**DXS254E Housekeeping protein DXS254E in Mus musculus**

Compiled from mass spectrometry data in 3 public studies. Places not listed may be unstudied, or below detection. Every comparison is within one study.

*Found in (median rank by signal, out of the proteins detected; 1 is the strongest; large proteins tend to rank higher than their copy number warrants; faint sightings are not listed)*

* B cells | rank 3000 of 7500 (1 study)
* prefrontal cortex | rank 3000 of 6200 (1 study)
* thalamus | rank 3800 of 8800 (1 study)